Nucleoporin NUP35 (Nup35), Mus musculus (entries 1 to 157 of 315)

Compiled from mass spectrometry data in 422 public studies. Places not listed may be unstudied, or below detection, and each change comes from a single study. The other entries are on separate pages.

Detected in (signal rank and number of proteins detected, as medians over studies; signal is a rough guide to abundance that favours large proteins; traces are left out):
• CLU177 cells: no. 430 of 4100 (1 study)
• CGR8 cells: no. 820 of 6000 (1 study)
• Neuro-2a cells: no. 1000 of 5200 (4 studies, 930 to 1600)
• Th2 cells: no. 1200 of 7200 (2 studies, 1100 to 1400)
• head: no. 1200 of 5800 (1 study)
• Pfa1 cells: no. 1000 of 4100 (1 study)
• lung adenocarcinoma cells: no. 1200 of 5500 (1 study)
• somites: no. 1400 of 7500 (1 study)
• leukemia stem cells: no. 1300 of 6100 (2 studies, 980 to 1600)
• bone marrow inflammatory monocytes: no. 1300 of 6700 (1 study)
• BV-2 cells: no. 1300 of 6100 (4 studies, 680 to 1800)
• anterior presomitic mesoderm: no. 1400 of 7500 (1 study)
• cortical cultures: no. 570 of 1100 (1 study)
• MEF cells: no. 1200 of 5100 (1 study)
• CD8+ T cells: no. 1400 of 6500 (14 studies, middle half 1300 to 1600)
• CD4+ T cells: no. 1500 of 7100 (7 studies, 760 to 2700)
• posterior presomitic mesoderm: no. 1500 of 7400 (1 study)
• Pfa1 embryonic fibroblasts: no. 780 of 1900 (1 study)
• glomerulus: no. 1400 of 6300 (3 studies, 1400 to 2700)
• kidney medullary cells: no. 1200 of 4200 (1 study)
• small cell lung cancer cells: no. 1400 of 5700 (1 study)
• blood progenitor cells: no. 1700 of 8300 (1 study)
• late 1-cell embryo: no. 1400 of 5200 (2 studies, 1000 to 1800)
• IMG microglial cells: no. 1700 of 7700 (2 studies, 1300 to 2100)
• fibroblasts: no. 1500 of 6400 (2 studies, 1100 to 2000)
• colon (Mus musculus with Citrobacter rodentium): no. 1300 of 4700 (1 study)
• pancreatic cancer cells: no. 1600 of 7100 (1 study)
• hepatoma cells: no. 1800 of 8600 (1 study)
• Th17 cells: no. 1300 of 4600 (2 studies, 1200 to 1500)
• J774A.1 cells: no. 1500 of 5900 (1 study)
• spermatogonia: no. 1500 of 5900 (2 studies, 1400 to 1700)
• cancer-associated fibroblasts: no. 1500 of 5500 (1 study)
• microglia: no. 1600 of 6300 (7 studies, 1000 to 3700)
• retinal progenitor cells: no. 1400 of 4700 (1 study)
• intestinal epithelial cells: no. 1800 of 7300 (1 study)
• BMA3.1A7 cells: no. 1600 of 5500 (1 study)
• embryonic stem cells: no. 1500 of 5000 (25 studies, middle half 1300 to 1900)
• RIL-175 cells: no. 960 of 1900 (1 study)
• oocytes: no. 1300 of 3600 (3 studies, 690 to 2100)
• inhibitory forebrain neurons: no. 1400 of 3800 (1 study)
• 1-cell embryo: no. 880 of 1500 (1 study)
• spermatocytes: no. 1900 of 7000 (1 study)
• B16 cells: no. 1700 of 5600 (1 study)
• pluripotent stem cells: no. 1900 of 7000 (1 study)
• neocortex: no. 1600 of 5100 (1 study)
• blastocyst: no. 1500 of 4400 (3 studies, 1400 to 1900)
• preCFU-E bone marrow progenitors: no. 1500 of 4400 (1 study)
• RAW264.7 cells: no. 1700 of 5300 (3 studies, 380 to 2400)
• gastruloids: no. 1700 of 5000 (1 study)
• bone marrow pro/pre-B cells: no. 1500 of 4200 (1 study)
• activated B cells: no. 2100 of 7800 (2 studies, 1800 to 2400)
• LM3 cells: no. 1800 of 5800 (1 study)
• mIMCD-3 cells: no. 1800 of 5100 (2 studies, 1300 to 2200)
• Hepa 1-6 cells: no. 1900 of 6100 (2 studies, 1200 to 2700)
• embryonic fibroblasts: no. 1800 of 5000 (23 studies, middle half 1500 to 2100)
• pancreatic cancer organoids: no. 1800 of 5100 (1 study)
• mast cells: no. 2000 of 6600 (1 study)
• neural stem cells: no. 1600 of 4000 (3 studies, 1500 to 1700)
• spleen T cells: no. 1500 of 3300 (1 study)
• naive CD8+ T cells: no. 1700 of 4700 (2 studies, 1300 to 2200)
• cytotoxic T cells: no. 2100 of 6600 (5 studies, 1700 to 2100)
• primary neurons: no. 2400 of 9200 (1 study)
• spleen: no. 2200 of 7800 (8 studies, middle half 2100 to 2700)
• natural killer cells: no. 1700 of 4600 (2 studies, 1400 to 2100)
• CT26 cells: no. 1200 of 2100 (1 study)
• GT1-7 cells: no. 1700 of 4200 (1 study)
• osteoclasts: no. 1500 of 3400 (1 study)
• hematopoietic progenitor cells: no. 2100 of 6600 (1 study)
• bone marrow monocytes: no. 1700 of 4100 (1 study)
• sperm: no. 1700 of 4200 (3 studies, 1400 to 1900)
• dorsal root ganglion macrophages: no. 1100 of 1900 (1 study)
• MutuDC cells: no. 2100 of 6400 (1 study)
• muscle stem cells: no. 2000 of 5900 (2 studies, 1900 to 2200)
• lymph node T cells: no. 2200 of 7000 (1 study)
• immortalized macrophages: no. 1600 of 3400 (2 studies, 1200 to 1900)
• marginal zone B cells: no. 1900 of 4900 (1 study)
• MII oocytes: no. 2000 of 5200 (2 studies, 1200 to 2700)
• splenic marginal zone B cells: no. 1900 of 4900 (1 study)
• LLC cells: no. 2000 of 5500 (1 study)
• thymus: no. 2500 of 7900 (2 studies, 2100 to 2900)
• activated splenocytes: no. 2000 of 5000 (1 study)
• late 2-cell embryo: no. 2000 of 5200 (2 studies, 1800 to 2300)
• jejunum: no. 2300 of 6700 (2 studies, 2200 to 2500)
• Hoxb8 progenitor cells: no. 2000 of 4800 (1 study)
• oocytes and preimplantation embryos: no. 1500 of 2600 (1 study)
• preMegE bone marrow progenitors: no. 1900 of 4200 (1 study)
• mammary tumor cells: no. 1500 of 2800 (2 studies, 1400 to 1600)
• intestinal organoids: no. 2100 of 5300 (2 studies, 1700 to 2400)
• primary myoblasts: no. 2000 of 5000 (2 studies, 1400 to 2700)
• cultured microglia: no. 2400 of 7000 (1 study)
• brain endothelial cells: no. 2100 of 5500 (3 studies, 1200 to 3500)
• immortalized bone marrow-derived macrophages: no. 1900 of 4400 (5 studies, 1500 to 3200)
• colon epithelium (Mus musculus with Citrobacter rodentium): no. 2300 of 6300 (1 study)
• B cells: no. 2300 of 6000 (3 studies, 1600 to 5100)
• hepatocytes: no. 2400 of 6600 (3 studies, 2000 to 3500)
• lung neutrophils: no. 1800 of 3800 (1 study)
• astrocytes: no. 2400 of 6800 (2 studies, 1600 to 3200)
• activated T cells: no. 1400 of 2300 (1 study)
• AML12 cells: no. 1900 of 4100 (3 studies, 1600 to 2600)
• TtT/GF cells: no. 1300 of 2000 (1 study)
• pulmonary artery smooth muscle cells: no. 1400 of 2200 (1 study)
• intestinal crypts: no. 1900 of 4100 (1 study)
• cardiac outflow tract: no. 2400 of 6200 (1 study)
• alveolar type 2 cells: no. 1800 of 3700 (1 study)
• embryonic cerebral cortex: no. 2400 of 6200 (2 studies)
• T cells: no. 2200 of 5100 (4 studies, 1100 to 2600)
• spleen B cells: no. 2300 of 5900 (2 studies, 2200 to 2500)
• Ba/F3 cells: no. 2100 of 4900 (3 studies, 1700 to 3000)
• embryo: no. 2300 of 5400 (2 studies, 1100 to 3400)
• colon epithelial cells: no. 2300 of 5800 (4 studies, 1400 to 3100)
• lung tumor-derived cells: no. 1400 of 2000 (1 study)
• neural retina: no. 2500 of 6200 (2 studies, 1900 to 3000)
• round spermatids: no. 2400 of 6100 (2 studies, 2300 to 2600)
• glomeruli: no. 3100 of 9700 (1 study)
• dentate gyrus granule cell layer: no. 1900 of 3700 (1 study)
• bEnd.3 cells: no. 2300 of 5300 (2 studies)
• C2C12 cells: no. 2400 of 6100 (2 studies, 2100 to 2800)
• cortical neurons: no. 2500 of 6500 (4 studies, 2100 to 5400)
• liver-recruited macrophages: no. 2100 of 4600 (1 study)
• blood myeloid cells: no. 2500 of 6000 (1 study)
• muscle satellite cells: no. 1600 of 2700 (1 study)
• γδT17 cells: no. 2500 of 6100 (1 study)
• pancreatic epithelial cells: no. 2400 of 5400 (1 study)
• Y1 cells: no. 1900 of 3400 (1 study)
• lineage-negative bone marrow cells: no. 2000 of 4000 (1 study)
• peritoneal macrophages: no. 2700 of 6800 (1 study)
• small intestine epithelium: no. 2100 of 4200 (2 studies, 1900 to 2300)
• spinal cord stem cell cultures: no. 2900 of 7700 (1 study)
• pancreatic islets: no. 2800 of 7200 (4 studies, 1900 to 3400)
• MH22a cells: no. 2600 of 6300 (1 study)
• lung fibroblasts: no. 2800 of 7100 (1 study)
• cortical GFP-negative cells: no. 2100 of 3900 (2 studies, 1900 to 2200)
• morula: no. 2200 of 4300 (2 studies, 2100 to 2200)
• NIH-3T3 cells: no. 2500 of 5700 (5 studies, 1800 to 3900)
• B16-F10 cells: no. 2900 of 7400 (1 study)
• Paneth cells (Mus musculus with Salmonella enterica): no. 2300 of 4600 (1 study)
• splenic red pulp macrophages: no. 2700 of 6400 (1 study)
• ovary: no. 2800 of 6900 (2 studies)
• lung tumor: no. 2400 of 5000 (2 studies, 1400 to 3400)
• KP-1 cells: no. 2100 of 3600 (1 study)
• neuroblastoma tumor: no. 3100 of 8200 (2 studies, 3000 to 3200)
• full-grown oocytes: no. 2100 of 3800 (2 studies, 1800 to 2500)
• peritoneal exudate cells: no. 2400 of 4700 (1 study)
• Paneth cells: no. 2400 of 4600 (1 study)
• reprogrammed hepatocytes: no. 2200 of 3800 (1 study)
• subcutaneous adipose tissue: no. 3300 of 8700 (1 study)
• skeletal muscle: no. 2600 of 5100 (4 studies, 2000 to 3800)
• dentate gyrus: no. 2500 of 4700 (1 study)
• embryo head: no. 3100 of 7400 (1 study)
• NCU10K cells: no. 2200 of 3600 (1 study)
• fetal liver HSPCs: no. 2200 of 3800 (1 study)
• muscle-tendon junction: no. 2100 of 3400 (1 study)
• visceral adipose tissue: no. 3500 of 8700 (1 study)
• retina: no. 2500 of 4600 (6 studies, 1100 to 3200)
• KPK cells: no. 2200 of 3700 (1 study)
• tendon: no. 2200 of 3600 (1 study)
• pericytes: no. 2700 of 5000 (1 study)